**Homo sapiens Platelet-activating factor acetylhydrolase IB subunit alpha2 (PAFAH1B2P68402)**

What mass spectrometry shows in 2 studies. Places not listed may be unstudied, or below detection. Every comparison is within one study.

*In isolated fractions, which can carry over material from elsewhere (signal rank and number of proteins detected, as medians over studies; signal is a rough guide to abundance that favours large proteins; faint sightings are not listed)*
- engineered vascular tissue, soluble extract  #500 of 8100 (1 study)
- engineered vascular tissue, ECM-enriched extract (guanidine)  #500 of 7800 (1 study)
- vascular smooth muscle cells, extracellular vesicles  #1000 of 3900 (1 study)